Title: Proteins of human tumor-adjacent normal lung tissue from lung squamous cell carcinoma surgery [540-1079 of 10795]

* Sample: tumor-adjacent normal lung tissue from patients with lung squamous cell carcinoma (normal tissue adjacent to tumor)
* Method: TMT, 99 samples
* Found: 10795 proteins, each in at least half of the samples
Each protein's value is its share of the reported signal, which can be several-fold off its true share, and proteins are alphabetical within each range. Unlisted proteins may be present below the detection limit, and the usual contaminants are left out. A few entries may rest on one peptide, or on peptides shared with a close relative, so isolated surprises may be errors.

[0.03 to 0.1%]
Gene name	Name
ABHD14B	Putative protein-lysine deacylase ABHD14B
ACTR1A	Alpha-centractin
AFM	Afamin
ALAD	Delta-aminolevulinic acid dehydratase
ALOX5AP	Arachidonate 5-lipoxygenase-activating protein
ANP32B	Acidic leucine-rich nuclear phosphoprotein 32 family member B
ARCN1	Coatomer subunit delta
ARL6IP5	PRA1 family protein 3
ATL3	Atlastin-3
ATP2A2	Sarcoplasmic/endoplasmic reticulum calcium ATPase 2
ATP6V1A	V-type proton ATPase catalytic subunit A
ATP6V1B2	V-type proton ATPase subunit B, brain isoform
AZU1	Azurocidin
BLVRA	Biliverdin reductase A
C1QC	Complement C1q subcomponent subunit C
C4B	Complement C4-B
C6	Complement component C6
C7	Complement component C7
CAMP	Cathelicidin antimicrobial peptide
CAND1	Cullin-associated NEDD8-dissociated protein 1
CCDC121	Coiled-coil domain-containing protein 121
CCT7	T-complex protein 1 subunit eta
CD151	CD151 antigen
CD55	Complement decay-accelerating factor
CD99	CD99 antigen
CKAP4	Cytoskeleton-associated protein 4
CLEC3B	Tetranectin
CLIC2	Chloride intracellular channel protein 2
CLIC3	Chloride intracellular channel protein 3
CLIC5	Chloride intracellular channel protein 5
CMPK1	UMP-CMP kinase
COL1A1	Collagen alpha-1(I) chain
COMT	Catechol O-methyltransferase
COPA	Coatomer subunit alpha
COPB1	Coatomer subunit beta
COPB2	Coatomer subunit beta'
COPG1	Coatomer subunit gamma-1
COX4I1	Cytochrome c oxidase subunit 4 isoform 1, mitochondrial
CPSF3	Cleavage and polyadenylation specificity factor subunit 3
CRYAB	Alpha-crystallin B chain
CTNNA1	Catenin alpha-1
CTNND1	Catenin delta-1
CYBB	NADPH oxidase 2
DAP	Death-associated protein 1
DARS1	Aspartate--tRNA ligase, cytoplasmic
DCTN2	Dynactin subunit 2
DDAH1	N(G),N(G)-dimethylarginine dimethylaminohydrolase 1
DDB1	DNA damage-binding protein 1
DDX17	Probable ATP-dependent RNA helicase DDX17
DLD	Dihydrolipoyl dehydrogenase, mitochondrial
DNPEP	Aspartyl aminopeptidase
DYNC1I2	Cytoplasmic dynein 1 intermediate chain 2
ECH1	Delta(3,5)-Delta(2,4)-dienoyl-CoA isomerase, mitochondrial
ECHS1	Enoyl-CoA hydratase, mitochondrial
EEF1B2	Elongation factor 1-beta
EHD4	EH domain-containing protein 4
EIF4H	Eukaryotic translation initiation factor 4H
ENSG00000173369	
EPB41L2	Band 4.1-like protein 2
EPRS1	Bifunctional glutamate/proline--tRNA ligase
ERH	Enhancer of rudimentary homolog
ERP29	Endoplasmic reticulum resident protein 29
ERP44	Endoplasmic reticulum resident protein 44
FDPS	Farnesyl pyrophosphate synthase
FH	Fumarate hydratase, mitochondrial
FKBP1A	Peptidyl-prolyl cis-trans isomerase FKBP1A
FUBP1	Far upstream element-binding protein 1
GDI1	Rab GDP dissociation inhibitor alpha
GIMAP4	GTPase IMAP family member 4
GLRX	Glutaredoxin-1
GNAI2	Guanine nucleotide-binding protein G(i) subunit alpha-2
GNG5	Guanine nucleotide-binding protein G(I)/G(S)/G(O) subunit gamma-5
GPRC5A	Retinoic acid-induced protein 3
GPX1	Glutathione peroxidase 1
GPX3	Glutathione peroxidase 3
GRB2	Growth factor receptor-bound protein 2
GSTK1	Glutathione S-transferase kappa 1
GSTM3	Glutathione S-transferase Mu 3
H1-0	Histone H1.0
HAGH	Hydroxyacylglutathione hydrolase, mitochondrial
HCLS1	Hematopoietic lineage cell-specific protein
HK1	Hexokinase-1
HLA-A	HLA class I histocompatibility antigen, A alpha chain
HMGA1	High mobility group protein HMG-I/HMG-Y
HMGN2	Non-histone chromosomal protein HMG-17
HMGN4	High mobility group nucleosome-binding domain-containing protein 4
HNMT	Histamine N-methyltransferase
HNRNPAB	Heterogeneous nuclear ribonucleoprotein A/B
HNRNPDL	Heterogeneous nuclear ribonucleoprotein D-like
HNRNPH2	Heterogeneous nuclear ribonucleoprotein H2
HNRNPR	Heterogeneous nuclear ribonucleoprotein R
HNRNPUL1	Heterogeneous nuclear ribonucleoprotein U-like protein 1
HP1BP3	Heterochromatin protein 1-binding protein 3
HSD17B10	3-hydroxyacyl-CoA dehydrogenase type-2
HSPA4	Heat shock 70 kDa protein 4
HSPE1	10 kDa heat shock protein, mitochondrial
IDH2	Isocitrate dehydrogenase [NADP], mitochondrial
IGHV6-1	Immunoglobulin heavy variable 6-1
ILF2	Interleukin enhancer-binding factor 2
KHSRP	Far upstream element-binding protein 2
LIMCH1	LIM and calponin homology domains-containing protein 1
LMAN1	Protein ERGIC-53
LRP1	Prolow-density lipoprotein receptor-related protein 1
LRRFIP1	Leucine-rich repeat flightless-interacting protein 1
MACF1	Microtubule-actin cross-linking factor 1, isoforms 1/2/3/4/5
MAOA	Amine oxidase [flavin-containing] A
MAPRE1	Microtubule-associated protein RP/EB family member 1
MGST3	Glutathione S-transferase 3, mitochondrial
MMP9	Matrix metalloproteinase-9
MNDA	Myeloid cell nuclear differentiation antigen
MYO1B	Unconventional myosin-Ib
NAMPT	Nicotinamide phosphoribosyltransferase
NANS	N-acetylneuraminate-9-phosphate synthase
NAPA	Alpha-soluble NSF attachment protein
NARS1	Asparagine--tRNA ligase, cytoplasmic
NCF1	Neutrophil cytosol factor 1
NEBL	Nebulette
NES	Nestin
NEXN	Nexilin
NHERF2	Na(+)/H(+) exchange regulatory cofactor NHE-RF2
NIBAN2	Protein Niban 2
NID2	Nidogen-2
NPEPPS	Puromycin-sensitive aminopeptidase
NUMA1	Nuclear mitotic apparatus protein 1
NUTF2	Nuclear transport factor 2
OTUB1	Ubiquitin thioesterase OTUB1
PACSIN2	Protein kinase C and casein kinase substrate in neurons protein 2
PAFAH1B1	Platelet-activating factor acetylhydrolase IB subunit beta
PALLD	Palladin
PALM2AKAP2	PALM2-AKAP2 fusion protein
PDLIM2	PDZ and LIM domain protein 2
PDLIM5	PDZ and LIM domain protein 5
PEA15	Astrocytic phosphoprotein PEA-15
PFDN1	Prefoldin subunit 1
PHPT1	14 kDa phosphohistidine phosphatase
PML	Protein PML
PPT1	Palmitoyl-protein thioesterase 1
PRKDC	DNA-dependent protein kinase catalytic subunit
PRPF19	Pre-mRNA-processing factor 19
PRTN3	Myeloblastin
PSMA5	Proteasome subunit alpha type-5
PSMA6	Proteasome subunit alpha type-6
PSMB6	Proteasome subunit beta type-6
PSMB8	Proteasome subunit beta type-8
PSMD3	26S proteasome non-ATPase regulatory subunit 3
RAB10	Ras-related protein Rab-10
RAB14	Ras-related protein Rab-14
RAB1A	Ras-related protein Rab-1A
RAB1B	Ras-related protein Rab-1B
RAB7A	Ras-related protein Rab-7a
RAD23B	UV excision repair protein RAD23 homolog B
RECQL	ATP-dependent DNA helicase Q1
REEP5	Receptor expression-enhancing protein 5
RNPEP	Aminopeptidase B
RPA2	Replication protein A 32 kDa subunit
RPL18A	Large ribosomal subunit protein eL20
RPL19	Large ribosomal subunit protein eL19
RPL27	Large ribosomal subunit protein eL27
RPL28	Large ribosomal subunit protein eL28
RPL34	Large ribosomal subunit protein eL34
RPL9	Large ribosomal subunit protein uL6
RPS15A	Small ribosomal subunit protein uS8
RPS25	Small ribosomal subunit protein eS25
SARS1	Serine--tRNA ligase, cytoplasmic
SCAPER	S phase cyclin A-associated protein in the endoplasmic reticulum
SEC31A	Protein transport protein Sec31A
SEPTIN11	Septin-11
SERBP1	SERPINE1 mRNA-binding protein 1
SERPIND1	Heparin cofactor 2
SERPINF2	Alpha-2-antiplasmin
SFTPC	Surfactant protein C
SKP1	S-phase kinase-associated protein 1
SNRPD2	Small nuclear ribonucleoprotein Sm D2
SNX6	Sorting nexin-6
SRP9	Signal recognition particle 9 kDa protein
SRSF1	Serine/arginine-rich splicing factor 1
SSB	Lupus La protein
STAT1	Signal transducer and activator of transcription 1-alpha/beta
STAT3	Signal transducer and activator of transcription 3
STXBP2	Syntaxin-binding protein 2
SUB1	Activated RNA polymerase II transcriptional coactivator p15
SYNM	Synemin
TES	Testin
TMOD3	Tropomodulin-3
TNC	Tenascin
TSN	Translin
TXNDC17	Thioredoxin domain-containing protein 17
TXNRD1	Thioredoxin reductase 1, cytoplasmic
USP14	Ubiquitin carboxyl-terminal hydrolase 14
USP5	Ubiquitin carboxyl-terminal hydrolase 5
UTRN	Utrophin
VDAC1	Non-selective voltage-gated ion channel VDAC1
VDAC2	Non-selective voltage-gated ion channel VDAC2

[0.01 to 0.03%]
Gene	Name
AARS1	Alanine--tRNA ligase, cytoplasmic
ACAA1	3-ketoacyl-CoA thiolase, peroxisomal
ACADVL	Very long-chain specific acyl-CoA dehydrogenase, mitochondrial
ACAT2	Acetyl-CoA acetyltransferase, cytosolic
ACO1	Cytoplasmic aconitate hydratase
ADAR	Double-stranded RNA-specific adenosine deaminase
ADD1	Alpha-adducin
ADD3	Gamma-adducin
ADK	Adenosine kinase
ADRM1	Proteasomal ubiquitin receptor ADRM1
AEBP1	Adipocyte enhancer-binding protein 1
AGR2	Anterior gradient protein 2 homolog
AGT	Angiotensinogen
AIF1	Allograft inflammatory factor 1
AK2	Adenylate kinase 2, mitochondrial
AK3	GTP:AMP phosphotransferase AK3, mitochondrial
AKAP12	A-kinase anchor protein 12
AKR1C3	Aldo-keto reductase family 1 member C3
ALDH3A1	Aldehyde dehydrogenase, dimeric NADP-preferring
ANG	Angiogenin
AP1G1	AP-1 complex subunit gamma-1
AP2A1	AP-2 complex subunit alpha-1
AP2B1	AP-2 complex subunit beta
APEH	Acylamino-acid-releasing enzyme
APMAP	Adipocyte plasma membrane-associated protein
APOM	Apolipoprotein M
ARF4	ADP-ribosylation factor 4
ARRB1	Beta-arrestin-1
ASS1	Argininosuccinate synthase
ATIC	Bifunctional purine biosynthesis protein ATIC
ATOX1	Copper transport protein ATOX1
ATP5F1D	ATP synthase F(1) complex subunit delta, mitochondrial
ATP5PF	ATP synthase peripheral stalk subunit F6, mitochondrial
ATP5PO	ATP synthase peripheral stalk subunit OSCP, mitochondrial
ATP6V1E1	V-type proton ATPase subunit E 1
ATP6V1G1	V-type proton ATPase subunit G 1
BDH2	Dehydrogenase/reductase SDR family member 6
BPNT1	3'(2'),5'-bisphosphate nucleotidase 1
BZW1	eIF5-mimic protein 2
C8A	Complement component C8 alpha chain
CA4	Carbonic anhydrase 4
CAPRIN1	Caprin-1
CAPS	Calcyphosin
CARHSP1	Calcium-regulated heat-stable protein 1
CBX3	Chromobox protein homolog 3
CD163	Scavenger receptor cysteine-rich type 1 protein M130
CD5L	CD5 antigen-like
CD74	HLA class II histocompatibility antigen gamma chain
CD81	CD81 antigen
CFL2	Cofilin-2
CHCHD3	MICOS complex subunit MIC19
CHMP1B	Charged multivesicular body protein 1b
CHMP4B	Charged multivesicular body protein 4b
CIRBP	Cold-inducible RNA-binding protein
CLC	Galectin-10
COX5A	Cytochrome c oxidase subunit 5A, mitochondrial
COX5B	Cytochrome c oxidase subunit 5B, mitochondrial
COX7C	Cytochrome c oxidase subunit 7C, mitochondrial
CPNE3	Copine-3
CPVL	Probable serine carboxypeptidase CPVL
CROCC	Rootletin
CSRP2	Cysteine and glycine-rich protein 2
CTBS	Di-N-acetylchitobiase
CTNNB1	Catenin beta-1
CYRIB	CYFIP-related Rac1 interactor B
CZIB	CXXC motif containing zinc binding protein
DCTN1	Dynactin subunit 1
DCTN3	Dynactin subunit 3
DCXR	L-xylulose reductase
DDOST	Dolichyl-diphosphooligosaccharide--protein glycosyltransferase 48 kDa subunit
DDX1	ATP-dependent RNA helicase DDX1
DDX5	Probable ATP-dependent RNA helicase DDX5
DECR1	2,4-dienoyl-CoA reductase [(3E)-enoyl-CoA-producing], mitochondrial
DEK	Protein DEK
DHRS7	Dehydrogenase/reductase SDR family member 7
DLST	Dihydrolipoyllysine-residue succinyltransferase component of 2-oxoglutarate dehydrogenase complex, mitochondrial
DNAJA1	DnaJ homolog subfamily A member 1
DNAJA2	DnaJ homolog subfamily A member 2
DNAJB1	DnaJ homolog subfamily B member 1
DNAJC8	DnaJ homolog subfamily C member 8
DNM2	Dynamin-2
DST	Dystonin
DYNLL2	Dynein light chain 2, cytoplasmic
EDF1	Endothelial differentiation-related factor 1
EEA1	Early endosome antigen 1
EFHD2	EF-hand domain-containing protein D2
EIF2S1	Eukaryotic translation initiation factor 2 subunit 1
EIF2S2	Eukaryotic translation initiation factor 2 subunit 2
EIF3B	Eukaryotic translation initiation factor 3 subunit B
EIF3F	Eukaryotic translation initiation factor 3 subunit F
EIF3G	Eukaryotic translation initiation factor 3 subunit G
EIF3I	Eukaryotic translation initiation factor 3 subunit I
EIF4A2	Eukaryotic initiation factor 4A-II
EIF4A3	Eukaryotic initiation factor 4A-III
EIF4B	Eukaryotic translation initiation factor 4B
EIF4E	Eukaryotic translation initiation factor 4E
EIF4G1	Eukaryotic translation initiation factor 4 gamma 1
ELAVL1	ELAV-like protein 1
EML4	Echinoderm microtubule-associated protein-like 4
ENSG00000120802	
ENSG00000183684	
ENSG00000196531	
EPB41	Protein 4.1
EPB42	Protein 4.2
EPPK1	Epiplakin
ESYT1	Extended synaptotagmin-1
ETFB	Electron transfer flavoprotein subunit beta
EVPL	Envoplakin
F12	Coagulation factor XII
F9	Coagulation factor IX
FARSB	Phenylalanine--tRNA ligase beta subunit
FBL	rRNA 2'-O-methyltransferase fibrillarin
FBP2	Fructose-1,6-bisphosphatase isozyme 2
FKBP3	Peptidyl-prolyl cis-trans isomerase FKBP3
FKBP4	Peptidyl-prolyl cis-trans isomerase FKBP4
FLII	Protein flightless-1 homolog
FLOT1	Flotillin-1
FN3KRP	Ketosamine-3-kinase
GAA	Lysosomal alpha-glucosidase
GARS1	Glycine--tRNA ligase
GBE1	1,4-alpha-glucan-branching enzyme
GGA1	ADP-ribosylation factor-binding protein GGA1
GMFG	Glia maturation factor gamma
GNG12	Guanine nucleotide-binding protein G(I)/G(S)/G(O) subunit gamma-12
GOT1	Aspartate aminotransferase, cytoplasmic
GPD1L	Glycerol-3-phosphate dehydrogenase 1-like protein
GPNMB	Transmembrane glycoprotein NMB
GPX4	Phospholipid hydroperoxide glutathione peroxidase GPX4
GRHPR	Glyoxylate reductase/hydroxypyruvate reductase
GYG1	Glycogenin-1
H1-10	Histone H1.10
HADH	Hydroxyacyl-coenzyme A dehydrogenase, mitochondrial
HDLBP	Vigilin
HEBP1	Heme-binding protein 1
HEXA	Beta-hexosaminidase subunit alpha
HEXB	Beta-hexosaminidase subunit beta
HLA-B	HLA class I histocompatibility antigen, B alpha chain
HNRNPA1	Heterogeneous nuclear ribonucleoprotein A1
HOOK2	Protein Hook homolog 2
HSD17B11	Estradiol 17-beta-dehydrogenase 11
HSD17B12	Very-long-chain 3-oxoacyl-CoA reductase
HYOU1	Hypoxia up-regulated protein 1
IFI16	Gamma-interferon-inducible protein 16
IGHV3-7	Immunoglobulin heavy variable 3-7
ISG15	Ubiquitin-like protein ISG15
IST1	IST1 homolog
ITGA1	Integrin alpha-1
ITGB1	Integrin beta-1
JUP	Junction plakoglobin
KANK2	KN motif and ankyrin repeat domain-containing protein 2
KARS1	Lysine--tRNA ligase
KIF5B	Kinesin-1 heavy chain
KIFBP	KIF-binding protein
KTN1	Kinectin
LAMA4	Laminin subunit alpha-4
LAMB1	Laminin subunit beta-1
LAMB2	Laminin subunit beta-2
LAMP3	Lysosome-associated membrane glycoprotein 3
LANCL1	Glutathione S-transferase LANCL1
LBP	Lipopolysaccharide-binding protein
LCN2	Neutrophil gelatinase-associated lipocalin
LIMA1	LIM domain and actin-binding protein 1
LIMS1	LIM and senescent cell antigen-like-containing domain protein 1
LIMS2	LIM and senescent cell antigen-like-containing domain protein 2
LPCAT1	Lysophosphatidylcholine acyltransferase 1
LRPAP1	Alpha-2-macroglobulin receptor-associated protein
LSM6	U6 snRNA-associated Sm-like protein LSm6
LYPLA1	Acyl-protein thioesterase 1
M6PR	Cation-dependent mannose-6-phosphate receptor
MACROH2A2	Core histone macro-H2A.2
MAOB	Amine oxidase [flavin-containing] B
MAPK1	Mitogen-activated protein kinase 1
MAT2A	S-adenosylmethionine synthase isoform type-2
MIA3	Transport and Golgi organization protein 1 homolog
MMP1	Interstitial collagenase
MRC1	Macrophage mannose receptor 1
MT-CO2	Cytochrome c oxidase subunit 2
MTHFD1	C-1-tetrahydrofolate synthase, cytoplasmic
MYO1D	Unconventional myosin-Id
MYOF	Myoferlin
NAGK	N-acetyl-D-glucosamine kinase
NAP1L1	Nucleosome assembly protein 1-like 1
NAP1L4	Nucleosome assembly protein 1-like 4
NAPRT	Nicotinate phosphoribosyltransferase
NAXE	NAD(P)H-hydrate epimerase
NCF2	Neutrophil cytosol factor 2
NDUFA4	Cytochrome c oxidase subunit NDUFA4
NIBAN1	Protein Niban 1
NNMT	Nicotinamide N-methyltransferase
NSF	Vesicle-fusing ATPase
NSFL1C	NSFL1 cofactor p47
NUCB1	Nucleobindin-1
NUDC	Nuclear migration protein nudC
OGDH	2-oxoglutarate dehydrogenase complex component E1
OLA1	Obg-like ATPase 1
OLFML3	Olfactomedin-like protein 3
OSGEP	tRNA N6-adenosine threonylcarbamoyltransferase
OSTF1	Osteoclast-stimulating factor 1
PAFAH1B2	Platelet-activating factor acetylhydrolase IB subunit alpha2
PAICS	Bifunctional phosphoribosylaminoimidazole carboxylase/phosphoribosylaminoimidazole succinocarboxamide synthetase
PARP1	Poly [ADP-ribose] polymerase 1
PCNA	Proliferating cell nuclear antigen
PCNP	PEST proteolytic signal-containing nuclear protein
PCYOX1	Prenylcysteine oxidase 1
PDAP1	28 kDa heat- and acid-stable phosphoprotein
PDLIM3	PDZ and LIM domain protein 3
PECAM1	Platelet endothelial cell adhesion molecule
PEPD	Xaa-Pro dipeptidase
PFDN6	Prefoldin subunit 6
PFKM	ATP-dependent 6-phosphofructokinase, muscle type
PFN2	Profilin-2
PGLS	6-phosphogluconolactonase
PGLYRP2	N-acetylmuramoyl-L-alanine amidase
PGM2	Phosphopentomutase
PGM3	Phosphoacetylglucosamine mutase
PGM5	Phosphoglucomutase-like protein 5
PICALM	Phosphatidylinositol-binding clathrin assembly protein
PLPBP	Pyridoxal phosphate homeostasis protein
PPA2	Inorganic pyrophosphatase 2, mitochondrial
PPBP	Platelet basic protein
PPP1CB	Serine/threonine-protein phosphatase PP1-beta catalytic subunit
PPP1R12A	Protein phosphatase 1 regulatory subunit 12A
PPP6C	Serine/threonine-protein phosphatase 6 catalytic subunit
PPP6R2	Serine/threonine-protein phosphatase 6 regulatory subunit 2
PRDX4	Peroxiredoxin-4
PRKAR2A	cAMP-dependent protein kinase type II-alpha regulatory subunit
PRPF8	Pre-mRNA-processing-splicing factor 8
PRRC1	Protein PRRC1
PSMB10	Proteasome subunit beta type-10
PSMB2	Proteasome subunit beta type-2
PSMB4	Proteasome subunit beta type-4
PSMB5	Proteasome subunit beta type-5
PSMB7	Proteasome subunit beta type-7
PSMC1	26S proteasome regulatory subunit 4
PSMC2	26S proteasome regulatory subunit 7
PSMC3	26S proteasome regulatory subunit 6A
PSMC4	26S proteasome regulatory subunit 6B
PSMC5	26S proteasome regulatory subunit 8
PSMC6	26S proteasome regulatory subunit 10B
PSMD1	26S proteasome non-ATPase regulatory subunit 1
PSMD10	26S proteasome non-ATPase regulatory subunit 10
PSMD14	26S proteasome non-ATPase regulatory subunit 14
PSMD2	26S proteasome non-ATPase regulatory subunit 2
PSMD4	26S proteasome non-ATPase regulatory subunit 4
PSMD6	26S proteasome non-ATPase regulatory subunit 6
PSMD7	26S proteasome non-ATPase regulatory subunit 7
PTPA	Serine/threonine-protein phosphatase 2A activator
PXN	Paxillin
PYGL	Glycogen phosphorylase, liver form
QDPR	Dihydropteridine reductase
RAB11B	Ras-related protein Rab-11B
RAB2A	Ras-related protein Rab-2A
RAD23A	UV excision repair protein RAD23 homolog A
RANBP1	Ran-specific GTPase-activating protein
RARS1	Arginine--tRNA ligase, cytoplasmic
RASIP1	Ras-interacting protein 1
RBM14	RNA-binding protein 14
RBM8A	RNA-binding protein 8A
RBP1	Retinol-binding protein 1
RCC2	Protein RCC2
RNASE3	Eosinophil cationic protein
RO60	RNA-binding protein RO60
RPIA	Ribose-5-phosphate isomerase
RPL14	Large ribosomal subunit protein eL14
RPL24	Large ribosomal subunit protein eL24
RPL27A	Large ribosomal subunit protein uL15
RPL29	Large ribosomal subunit protein eL29
RPL38	Large ribosomal subunit protein eL38
RPN2	Dolichyl-diphosphooligosaccharide--protein glycosyltransferase subunit 2
RPS24	Small ribosomal subunit protein eS24
RPS26	Small ribosomal subunit protein eS26
RPS29	Small ribosomal subunit protein uS14
RPS8	Small ribosomal subunit protein eS8
RTN4	Reticulon-4
RTRAF	RNA transcription, translation and transport factor protein
S100A2	Protein S100-A2
SAE1	SUMO-activating enzyme subunit 1
SARG	Specifically androgen-regulated gene protein
SART3	Spliceosome associated factor 3, U4/U6 recycling protein
SBDS	Ribosome maturation protein SBDS
SCARB2	Lysosome membrane protein 2
SCEL	Sciellin
SCPEP1	Retinoid-inducible serine carboxypeptidase
SDHA	Succinate dehydrogenase [ubiquinone] flavoprotein subunit, mitochondrial
SDHB	Succinate dehydrogenase [ubiquinone] iron-sulfur subunit, mitochondrial
SEC13	Protein SEC13 homolog
SEC22B	Vesicle-trafficking protein SEC22b
SEC23A	Protein transport protein Sec23A
SERPINA6	Corticosteroid-binding globulin
SERPINB9	Serpin B9
SF3B2	Splicing factor 3B subunit 2
SLC25A5	ADP/ATP translocase 2
SLC2A1	Solute carrier family 2, facilitated glucose transporter member 1
SLC44A2	Choline transporter-like protein 2
SMAP	Small acidic protein
SNRNP70	U1 small nuclear ribonucleoprotein 70 kDa
SNRPA	U1 small nuclear ribonucleoprotein A
SNRPD1	Small nuclear ribonucleoprotein Sm D1
SNRPD3	Small nuclear ribonucleoprotein Sm D3
SNTB1	Beta-1-syntrophin
SNU13	NHP2-like protein 1
SNX1	Sorting nexin-1
SNX2	Sorting nexin-2
SNX3	Sorting nexin-3
SNX5	Sorting nexin-5
SORBS1	Sorbin and SH3 domain-containing protein 1
SORBS2	Sorbin and SH3 domain-containing protein 2
SORBS3	Vinexin
SPCS2	Signal peptidase complex subunit 2
SRSF4	Serine/arginine-rich splicing factor 4
SSBP1	Single-stranded DNA-binding protein, mitochondrial
STK4	Serine/threonine-protein kinase 4
SUCLG1	Succinate--CoA ligase [ADP/GDP-forming] subunit alpha, mitochondrial
SUMO2	Small ubiquitin-related modifier 2
SUPT16H	FACT complex subunit SPT16
SWAP70	Switch-associated protein 70
SYNPO2	Synaptopodin-2
TARS1	Threonine--tRNA ligase 1, cytoplasmic
TAX1BP3	Tax1-binding protein 3
TBCB	Tubulin-folding cofactor B
TFG	Protein TFG
TGFB1I1	Transforming growth factor beta-1-induced transcript 1 protein
THBS1	Thrombospondin-1
THRAP3	Thyroid hormone receptor-associated protein 3
TIMP3	Metalloproteinase inhibitor 3
TJP1	Tight junction protein 1
TMED10	Transmembrane emp24 domain-containing protein 10
TMED2	Transmembrane emp24 domain-containing protein 2
TPD52L2	Tumor protein D54
TRA2B	Transformer-2 protein homolog beta
TRIM25	E3 ubiquitin/ISG15 ligase TRIM25
TSTD1	Thiosulfate:glutathione sulfurtransferase
TUBA4A	Tubulin alpha-4A chain
TUBB4B	Tubulin beta-4B chain
U2AF2	Splicing factor U2AF 65 kDa subunit
UCHL1	Ubiquitin carboxyl-terminal hydrolase isozyme L1
UFC1	Ubiquitin-fold modifier-conjugating enzyme 1
UFM1	Ubiquitin-fold modifier 1
UGDH	UDP-glucose 6-dehydrogenase
UQCRC1	Cytochrome b-c1 complex subunit 1, mitochondrial
UQCRC2	Cytochrome b-c1 complex subunit 2, mitochondrial
USO1	General vesicular transport factor p115
VAMP8	Vesicle-associated membrane protein 8
VARS1	Valine--tRNA ligase
XPO1	Exportin-1
YARS1	Tyrosine--tRNA ligase, cytoplasmic
YBX1	Y-box-binding protein 1